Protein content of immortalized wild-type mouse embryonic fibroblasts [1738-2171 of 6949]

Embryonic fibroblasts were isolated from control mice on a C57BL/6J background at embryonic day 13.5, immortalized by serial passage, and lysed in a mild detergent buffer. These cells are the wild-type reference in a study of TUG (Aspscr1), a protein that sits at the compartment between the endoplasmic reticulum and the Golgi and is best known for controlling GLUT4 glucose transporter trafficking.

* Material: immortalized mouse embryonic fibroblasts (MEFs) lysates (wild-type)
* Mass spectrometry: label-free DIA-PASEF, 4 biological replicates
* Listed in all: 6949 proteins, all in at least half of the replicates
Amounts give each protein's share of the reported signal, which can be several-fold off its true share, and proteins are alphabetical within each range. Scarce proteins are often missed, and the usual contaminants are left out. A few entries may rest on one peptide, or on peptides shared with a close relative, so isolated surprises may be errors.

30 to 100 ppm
gene	protein
Aak1	AP2-associated protein kinase 1
Abcg2	Broad substrate specificity ATP-binding cassette transporter ABCG2
Acad9	Complex I assembly factor ACAD9, mitochondrial
Acadsb	Short/branched chain specific acyl-CoA dehydrogenase, mitochondrial
Acat1	Acetyl-CoA acetyltransferase, mitochondrial
Acbd3	Golgi resident protein GCP60
Acp6	Lysophosphatidic acid phosphatase type 6
Acsf2	Medium-chain acyl-CoA ligase ACSF2, mitochondrial
Adprh	ADP-ribosylhydrolase ARH1
Agfg1	Arf-GAP domain and FG repeat-containing protein 1
Ahcyl1	S-adenosylhomocysteine hydrolase-like protein 1
Ahsa2	Activator of 90 kDa heat shock protein ATPase homolog 2
Aida	Axin interactor, dorsalization-associated protein
Aimp2	Aminoacyl tRNA synthase complex-interacting multifunctional protein 2
Ak3	GTP:AMP phosphotransferase AK3, mitochondrial
Akr7a2	Aflatoxin B1 aldehyde reductase member 2
Aldh1l2	Mitochondrial 10-formyltetrahydrofolate dehydrogenase
Anapc2	Anaphase-promoting complex subunit 2
Ankrd17	Ankyrin repeat domain-containing protein 17
Ano6	Anoctamin-6
Ap1s1	AP-1 complex subunit sigma-1A
Ap2a1	AP-2 complex subunit alpha-1
Ap3d1	AP-3 complex subunit delta-1
Ap3m1	AP-3 complex subunit mu-1
Apeh	Acylamino-acid-releasing enzyme
Apip	Methylthioribulose-1-phosphate dehydratase
Arhgap10	Rho GTPase-activating protein 10
Arhgef7	Rho guanine nucleotide exchange factor 7
Arid3b	AT-rich interactive domain-containing protein 3B
Arl6ip1	ADP-ribosylation factor-like protein 6-interacting protein 1
Asl	Argininosuccinate lyase
Atad3a	ATPase family AAA domain-containing protein 3A
Atg7	Ubiquitin-like modifier-activating enzyme ATG7
Atp6ap1	V-type proton ATPase subunit S1
Atp6v1c1	V-type proton ATPase subunit C 1
Atp6v1g2	V-type proton ATPase subunit G 2
B3glct	Beta-1,3-glucosyltransferase
Babam1	BRISC and BRCA1-A complex member 1
Bag2	BAG family molecular chaperone regulator 2
Baiap2	BAR/IMD domain-containing adapter protein 2
Bcat1	Branched-chain-amino-acid aminotransferase, cytosolic
Bcat2	Branched-chain-amino-acid aminotransferase, mitochondrial
Bles03	UPF0696 protein C11orf68 homolog
Bola2	BolA-like protein 2
Bri3bp	BRI3-binding protein
Bst2	Bone marrow stromal antigen 2
Cab39l	Calcium-binding protein 39-like
Capn1	Calpain-1 catalytic subunit
Casp8	Caspase-8
Cbx5	Chromobox protein homolog 5
Cc2d1a	Coiled-coil and C2 domain-containing protein 1A
Ccdc43	Coiled-coil domain-containing protein 43
Ccdc6	Coiled-coil domain-containing protein 6
Ccdc9	Coiled-coil domain-containing protein 9
Cd2ap	CD2-associated protein
Cd44	CD44 antigen
Cdc16	Cell division cycle protein 16 homolog
Cdc42bpb	Serine/threonine-protein kinase MRCK beta
Cdc42ep1	Cdc42 effector protein 1
Cdk11b	Cyclin-dependent kinase 11B
CDK9	Cyclin-dependent kinase 9
Cdnf	Cerebral dopamine neurotrophic factor
Cenpe	Centromere-associated protein E
Cers5	Ceramide synthase 5
Chchd2	Coiled-coil-helix-coiled-coil-helix domain-containing protein 2
Chkb	Choline/ethanolamine kinase
Cip2a	Protein CIP2A
Clasp1	CLIP-associating protein 1
Clip1	CAP-Gly domain-containing linker protein 1
Clpp	ATP-dependent Clp protease proteolytic subunit, mitochondrial
Cltb	Clathrin light chain B
Cmc1	COX assembly mitochondrial protein homolog
Cnot1	CCR4-NOT transcription complex subunit 1
Cnot3	CCR4-NOT transcription complex subunit 3
Cnpy3	Protein canopy homolog 3
Cnpy4	Protein canopy homolog 4
Cog4	Conserved oligomeric Golgi complex subunit 4
Col5a2	Collagen alpha-2(V) chain
Commd2	COMM domain-containing protein 2
Commd3	COMM domain-containing protein 3
Copg2	Coatomer subunit gamma-2
Coro1c	Coronin-1C
Cpsf7	Cleavage and polyadenylation specificity factor subunit 7
Crkl	Crk-like protein
Crlf3	Cytokine receptor-like factor 3
Crtap	Cartilage-associated protein
Csk	Tyrosine-protein kinase CSK
Csrp2	Cysteine and glycine-rich protein 2
Ctbp1	C-terminal-binding protein 1
Ctnna2	Catenin alpha-2
Ctnnb1	Catenin beta-1
Ctps2	CTP synthase 2
Cul2	Cullin-2
Cul5	Cullin-5
Cxadr	Coxsackievirus and adenovirus receptor homolog
Cyb5r1	NADH-cytochrome b5 reductase 1
Dclk1	Serine/threonine-protein kinase DCLK1
DDX25	ATP-dependent RNA helicase DDX25
Ddx42	ATP-dependent RNA helicase DDX42
Ddx46	Probable ATP-dependent RNA helicase DDX46
Ddx50	ATP-dependent RNA helicase DDX50
Derl1	Derlin-1
Derpc	Decreased expression in renal and prostate cancer protein
Desi1	Desumoylating isopeptidase 1
Dhrs4	Dehydrogenase/reductase SDR family member 4
Dhx36	ATP-dependent DNA/RNA helicase DHX36
Dip2b	Disco-interacting protein 2 homolog B
Dlg1	Disks large homolog 1
Dlgap5	Disks large-associated protein 5
Dnaja4	DnaJ homolog subfamily A member 4
Dnajc2	DnaJ homolog subfamily C member 2
Dnmt1	DNA (cytosine-5)-methyltransferase 1
Dpm3	Dolichol-phosphate mannosyltransferase subunit 3
Dpp9	Dipeptidyl peptidase 9
Dusp12	Dual specificity protein phosphatase 12
Dusp3	Dual specificity protein phosphatase 3
Eef1e1	Eukaryotic translation elongation factor 1 epsilon-1
Eif1ax	Eukaryotic translation initiation factor 1A, X-chromosomal
Eif2b5	Translation initiation factor eIF2B subunit epsilon
Eif3m	Eukaryotic translation initiation factor 3 subunit M
Elp1	Elongator complex protein 1
Elp3	Elongator complex protein 3
Elp4	Elongator complex protein 4
Emilin1	EMILIN-1
Eml4	Echinoderm microtubule-associated protein-like 4
Enah	Protein enabled homolog
Eps8	Epidermal growth factor receptor kinase substrate 8
Esyt2	Extended synaptotagmin-2
Ethe1	Persulfide dioxygenase ETHE1, mitochondrial
Eva1c	Protein eva-1 homolog C
Exoc1	Exocyst complex component 1
Exoc5	Exocyst complex component 5
Fam107b	Protein FAM107B
Fam114a1	Protein Noxp20
Fam171a2	Protein FAM171A2
Fam98a	Protein FAM98A
Farp1	FERM, ARHGEF and pleckstrin domain-containing protein 1
Fhod1	FH1/FH2 domain-containing protein 1
Fis1	Mitochondrial fission 1 protein
Fkbp8	Peptidyl-prolyl cis-trans isomerase FKBP8
Frg1	Protein FRG1
G3bp2	Ras GTPase-activating protein-binding protein 2
Gabpa	GA-binding protein alpha chain
Galk2	N-acetylgalactosamine kinase
Gclm	Glutamate--cysteine ligase regulatory subunit
Gfpt2	Glutamine--fructose-6-phosphate aminotransferase [isomerizing] 2
Gga3	ADP-ribosylation factor-binding protein GGA3
Ghitm	Growth hormone-inducible transmembrane protein
Gins4	DNA replication complex GINS protein SLD5
Glb1	Beta-galactosidase
Gnaq	Guanine nucleotide-binding protein G(q) subunit alpha
Gnas	Guanine nucleotide-binding protein G(s) subunit alpha isoforms short
GNG5	Guanine nucleotide-binding protein G(I)/G(S)/G(O) subunit gamma-5
Golga2	Golgin subfamily A member 2
Golph3	Golgi phosphoprotein 3
Gstm5	Glutathione S-transferase Mu 5
Gtf2f1	General transcription factor IIF subunit 1
Gtf2f2	General transcription factor IIF subunit 2
Gtpbp3	5-taurinomethyluridine-[tRNA] synthase subunit GTPB3, mitochondrial
Guf1	Translation factor Guf1, mitochondrial
H3-5/H3-3a	Histone H3.3C
Hace1	E3 ubiquitin-protein ligase HACE1
Hdac5	Histone deacetylase 5
Higd1a	HIG1 domain family member 1A, mitochondrial
Hnrnpdl	Heterogeneous nuclear ribonucleoprotein D-like
Hnrnpll	Heterogeneous nuclear ribonucleoprotein L-like
Hnrnpul1	Heterogeneous nuclear ribonucleoprotein U-like protein 1
Hnrnpul2	Heterogeneous nuclear ribonucleoprotein U-like protein 2
Hsd17b11	Estradiol 17-beta-dehydrogenase 11
Hsd17b4	Peroxisomal multifunctional enzyme type 2
Hspa14	Heat shock 70 kDa protein 14
Hspbp1	Hsp70-binding protein 1
Idh3g	Isocitrate dehydrogenase [NAD] subunit gamma 1, mitochondrial
IER3IP1	Immediate early response 3-interacting protein 1
Ilf2	Interleukin enhancer-binding factor 2
Inf2	Inverted formin-2
Inppl1	Phosphatidylinositol 3,4,5-trisphosphate 5-phosphatase 2
Irf6	Interferon regulatory factor 6
ITPR2	Inositol 1,4,5-trisphosphate-gated calcium channel ITPR2
Kctd5	BTB/POZ domain-containing protein KCTD5
Kif1b	Kinesin-like protein KIF1B
Krtcap2	Dolichyl-diphosphooligosaccharide--protein glycosyltransferase subunit KCP2
Lclat1	Lysocardiolipin acyltransferase 1
Lmnb1	Lamin-B1
Lrrc47	Leucine-rich repeat-containing protein 47
Lsm14b	Protein LSM14 homolog B
Lxn	Latexin
Ly6e	Lymphocyte antigen 6E
Lztfl1	Leucine zipper transcription factor-like protein 1
Mad1l1	Mitotic spindle assembly checkpoint protein MAD1
Maged1	Melanoma-associated antigen D1
Manba	Beta-mannosidase
Map4k4	Mitogen-activated protein kinase kinase kinase kinase 4
Mbnl2	Muscleblind-like protein 2
Metap1	Methionine aminopeptidase 1
Mia2	Melanoma inhibitory activity protein 2
Mia3	Transport and Golgi organization protein 1 homolog
Mix23	Protein MIX23
Mospd2	Motile sperm domain-containing protein 2
Mov10	Putative helicase MOV-10
Mpp7	MAGUK p55 subfamily member 7
Mri1	Methylthioribose-1-phosphate isomerase
Mrpl18	Large ribosomal subunit protein uL18m
Mrpl38	Large ribosomal subunit protein mL38
Mrpl58	Large ribosomal subunit protein mL62
Mrpl9	Large ribosomal subunit protein bL9m
Mrps23	Small ribosomal subunit protein mS23
Mrps28	Small ribosomal subunit protein bS1m
Msto1	Protein misato homolog 1
mt-Nd3	NADH-ubiquinone oxidoreductase chain 3
Mta1	Metastasis-associated protein MTA1
Mtarc2	Mitochondrial amidoxime reducing component 2
Mtco1	Cytochrome c oxidase subunit 1
Mvd	Diphosphomevalonate decarboxylase
Myadm	Myeloid-associated differentiation marker
Mydgf	Myeloid-derived growth factor
Myo7a	Unconventional myosin-VIIa
Naa25	N-alpha-acetyltransferase 25, NatB auxiliary subunit
Naa30	N-alpha-acetyltransferase 30
Nadk2	NAD kinase 2, mitochondrial
Nae1	NEDD8-activating enzyme E1 regulatory subunit
Nagk	N-acetyl-D-glucosamine kinase
Nans	N-acetylneuraminate-9-phosphate synthase
Nap1l4	Nucleosome assembly protein 1-like 4
Nck1	SH2/SH3 adapter protein Nck1
Ndufa12	NADH dehydrogenase [ubiquinone] 1 alpha subcomplex subunit 12
Ndufa7	NADH dehydrogenase [ubiquinone] 1 alpha subcomplex subunit 7
Ndufa9	NADH dehydrogenase [ubiquinone] 1 alpha subcomplex subunit 9, mitochondrial
Ndufb3	NADH dehydrogenase [ubiquinone] 1 beta subcomplex subunit 3
Ndufs2	NADH dehydrogenase [ubiquinone] iron-sulfur protein 2, mitochondrial
Ndufs8	NADH dehydrogenase [ubiquinone] iron-sulfur protein 8, mitochondrial
Ndufv2	NADH dehydrogenase [ubiquinone] flavoprotein 2, mitochondrial
Necap2	Adaptin ear-binding coat-associated protein 2
Nenf	Neudesin
Neu1	Sialidase-1
Nfkb2	Nuclear factor NF-kappa-B p100 subunit
Nif3l1	NIF3-like protein 1
Nipsnap2	Protein NipSnap homolog 2
Nit2	Omega-amidase NIT2
Nln	Neurolysin, mitochondrial
Nmral1	NmrA-like family domain-containing protein 1
Nob1	RNA-binding protein NOB1
Nploc4	Nuclear protein localization protein 4 homolog
Nt5dc3	5'-nucleotidase domain-containing protein 3
Nudt3	Diphosphoinositol polyphosphate phosphohydrolase 1
Nudt4	Diphosphoinositol polyphosphate phosphohydrolase 2
Numbl	Numb-like protein
Nup50	Nuclear pore complex protein Nup50
Nup54	Nuclear pore complex protein Nup54
Nxn	Nucleoredoxin
Optn	Optineurin
Osbp2	Oxysterol-binding protein 2
Osbpl3	Oxysterol-binding protein-related protein 3
Ostf1	Osteoclast-stimulating factor 1
Otud7b	OTU domain-containing protein 7B
Oxr1	Oxidation resistance protein 1
PAFAH1B2P68402	Platelet-activating factor acetylhydrolase IB subunit alpha2
Papola	Poly(A) polymerase alpha
Pard6b	Partitioning defective 6 homolog beta
Pbk	Lymphokine-activated killer T-cell-originated protein kinase
Pc	Pyruvate carboxylase, mitochondrial
Pcmt1	Protein-L-isoaspartate(D-aspartate) O-methyltransferase
Pdcd6	Programmed cell death protein 6
Pdia5	Protein disulfide-isomerase A5
Pdpr	Pyruvate dehydrogenase phosphatase regulatory subunit, mitochondrial
Pex14	Peroxisomal membrane protein PEX14
Pex5	Peroxisomal targeting signal 1 receptor
Pfkm	ATP-dependent 6-phosphofructokinase, muscle type
Pfkp	ATP-dependent 6-phosphofructokinase, platelet type
Phf21a	PHD finger protein 21A
Phldb1	Pleckstrin homology-like domain family B member 1
Phldb2	Pleckstrin homology-like domain family B member 2
Picalm	Phosphatidylinositol-binding clathrin assembly protein
Pih1d1	PIH1 domain-containing protein 1
Pip4k2c	Phosphatidylinositol 5-phosphate 4-kinase type-2 gamma
Pla2g4a	Cytosolic phospholipase A2
Plscr1	Phospholipid scramblase 1
Pofut2	GDP-fucose protein O-fucosyltransferase 2
Poglut2	Protein O-glucosyltransferase 2
Pola1	DNA polymerase alpha catalytic subunit
Poldip2	Polymerase delta-interacting protein 2
Poldip3	Polymerase delta-interacting protein 3
Polr2b	DNA-directed RNA polymerase II subunit RPB2
Polr2i	DNA-directed RNA polymerase II subunit RPB9
Pon2	Serum paraoxonase/arylesterase 2
Ppfibp1	Liprin-beta-1
Ppm1b	Protein phosphatase 1B
Ppp1r14b	Protein phosphatase 1 regulatory subunit 14B
Ppp2cb	Serine/threonine-protein phosphatase 2A catalytic subunit beta isoform
PPP3R1	Calcineurin subunit B type 1
PPP4C	Serine/threonine-protein phosphatase 4 catalytic subunit
Ppp4r1	Serine/threonine-protein phosphatase 4 regulatory subunit 1
PQBP1	Polyglutamine-binding protein 1
Prim2	DNA primase large subunit
Prkag1	5'-AMP-activated protein kinase subunit gamma-1
Prkar2b	cAMP-dependent protein kinase type II-beta regulatory subunit
Prkcd	Protein kinase C delta type
Prrc1	Protein PRRC1
Psmf1	Proteasome inhibitor PI31 subunit
Pspc1	Paraspeckle component 1
PTGES3	Prostaglandin E synthase 3
Ptk7	Inactive tyrosine-protein kinase 7
Ptpn1	Tyrosine-protein phosphatase non-receptor type 1
Qdpr	Dihydropteridine reductase
R3hdml	Peptidase inhibitor R3HDML
Rab12	Ras-related protein Rab-12
Rab21	Ras-related protein Rab-21
Rab32	Ras-related protein Rab-32
Rab34	Ras-related protein Rab-34
Rab5if	GEL complex subunit OPTI
Rabggta	Geranylgeranyl transferase type-2 subunit alpha
Rala	Ras-related protein Ral-A
Raly	RNA-binding protein Raly
Ranbp3	Ran-binding protein 3
RAP1B	Ras-related protein Rap-1b
Raver1	Ribonucleoprotein PTB-binding 1
Rb1cc1	RB1-inducible coiled-coil protein 1
RBM8A	RNA-binding protein 8A
Rcn2	Reticulocalbin-2
Rela	Transcription factor p65
Rgl3	Ral guanine nucleotide dissociation stimulator-like 3
Rhot1	Mitochondrial Rho GTPase 1
Rigi	Antiviral innate immune response receptor RIG-I
Rin1	Ras and Rab interactor 1
Rnf126	E3 ubiquitin-protein ligase RNF126
Rnf20	E3 ubiquitin-protein ligase BRE1A
Rnpep	Aminopeptidase B
Rpa1	Replication protein A 70 kDa DNA-binding subunit
Rras2	Ras-related protein R-Ras2
Rrm2	Ribonucleoside-diphosphate reductase subunit M2
Rtf1	RNA polymerase-associated protein RTF1 homolog
Rtkn	Rhotekin
RTRAF	RNA transcription, translation and transport factor protein
Samd9l	Sterile alpha motif domain-containing protein 9-like
Sbf1	Myotubularin-related protein 5
Scarb2	Lysosome membrane protein 2
Sccpdh	Saccharopine dehydrogenase-like oxidoreductase
Scyl1	N-terminal kinase-like protein
Sec24a	Protein transport protein Sec24A
Sec61g	Protein transport protein Sec61 subunit gamma
Sec63	Translocation protein SEC63 homolog
Sel1l	Protein sel-1 homolog 1
Selenoo	Protein adenylyltransferase SelO, mitochondrial
Septin10	Septin-10
Setd7	Histone-lysine N-methyltransferase SETD7
Sfr1	Swi5-dependent recombination DNA repair protein 1 homolog
Shcbp1	SHC SH2 domain-binding protein 1
Skic2	Superkiller complex protein 2
Slc12a1	Solute carrier family 12 member 1
Slc16a1	Monocarboxylate transporter 1
SLCO3A1	Solute carrier organic anion transporter family member 3A1
Slk	STE20-like serine/threonine-protein kinase
Smc3	Structural maintenance of chromosomes protein 3
Snap29	Synaptosomal-associated protein 29
Snapin	SNARE-associated protein Snapin
Snrnp200	U5 small nuclear ribonucleoprotein 200 kDa helicase
Snrpa1	U2 small nuclear ribonucleoprotein A'
SNU13	NHP2-like protein 1
Snx33	Sorting nexin-33
Snx5	Sorting nexin-5
Soat1	Sterol O-acyltransferase 1
Spart	Spartin
Spats2	Spermatogenesis-associated serine-rich protein 2
SPCS3	Signal peptidase complex subunit 3
Src	Proto-oncogene tyrosine-protein kinase Src
Srp9	Signal recognition particle 9 kDa protein
Ssu72	RNA polymerase II subunit A C-terminal domain phosphatase SSU72
Stim2	Stromal interaction molecule 2
Strn	Striatin
Strn3	Striatin-3
Strn4	Striatin-4
Stx12	Syntaxin-12
Sun2	SUN domain-containing protein 2
Supt16h	FACT complex subunit SPT16
Supt4h1a/Supt4h1b	Transcription elongation factor SPT4-A
Supt5h	Transcription elongation factor SPT5
Taok1	Serine/threonine-protein kinase TAO1
Tbc1d1	TBC1 domain family member 1
Tbcc	Tubulin-specific chaperone C
Tbk1	Serine/threonine-protein kinase TBK1
Tbpl1	TATA box-binding protein-like 1
Thbs1	Thrombospondin-1
Tia1	Cytotoxic granule associated RNA binding protein TIA1
Timm8a1	Mitochondrial import inner membrane translocase subunit Tim8 A
Tm9sf4	Transmembrane 9 superfamily member 4
Tmed2	Transmembrane emp24 domain-containing protein 2
Tmem106b	Transmembrane protein 106B
Tmem109	Voltage-gated monoatomic cation channel TMEM109
Tmem214	Transmembrane protein 214
Tnrc6b	Trinucleotide repeat-containing gene 6B protein
Tns2	Tensin-2
Tom1	Target of Myb1 membrane trafficking protein
Tomm20	Mitochondrial import receptor subunit TOM20 homolog
Tomm22	Mitochondrial import receptor subunit TOM22 homolog
Top1mt	DNA topoisomerase I, mitochondrial
Trim25	E3 ubiquitin/ISG15 ligase TRIM25
Trim47	E3 ubiquitin-protein ligase TRIM47
Triobp	TRIO and F-actin-binding protein
Trip13	Pachytene checkpoint protein 2 homolog
Tsfm	Elongation factor Ts, mitochondrial
Tsnax	Translin-associated protein X
Tspo	Translocator protein
Tti1	TELO2-interacting protein 1 homolog
Txndc12	Thioredoxin domain-containing protein 12
Txndc9	Thioredoxin domain-containing protein 9
U2af2	Splicing factor U2AF 65 kDa subunit
U2surp	U2 snRNP-associated SURP motif-containing protein
Uba5	Ubiquitin-like modifier-activating enzyme 5
Ube2d1	Ubiquitin-conjugating enzyme E2 D1
Ube2r2	Ubiquitin-conjugating enzyme E2 R2
Ube3a	Ubiquitin-protein ligase E3A
Ubqln4	Ubiquilin-4
Ubr4	E3 ubiquitin-protein ligase UBR4
Uhrf2	E3 ubiquitin-protein ligase UHRF2
Uqcrq	Cytochrome b-c1 complex subunit 8
Usp15	Ubiquitin carboxyl-terminal hydrolase 15
Usp4	Ubiquitin carboxyl-terminal hydrolase 4
Usp47	Ubiquitin carboxyl-terminal hydrolase 47
Vbp1	Prefoldin subunit 3
Vps26b	Vacuolar protein sorting-associated protein 26B
Vps28	Vacuolar protein sorting-associated protein 28 homolog
Vps36	Vacuolar protein-sorting-associated protein 36
WASF1	Actin-binding protein WASF1
Washc2	WASH complex subunit 2
Wbp11	WW domain-binding protein 11
Wbp2	WW domain-binding protein 2
Wdr5	WD repeat-containing protein 5
Wdr70	WD repeat-containing protein 70
Xrcc5	X-ray repair cross-complementing protein 5
Yipf4	Protein YIPF4
Zc3h15	Zinc finger CCCH domain-containing protein 15
Zc3hav1	Zinc finger CCCH-type antiviral protein 1
Znf622	Cytoplasmic 60S subunit biogenesis factor ZNF622
Zwint	Outer kinetochore KNL1 complex subunit ZWINT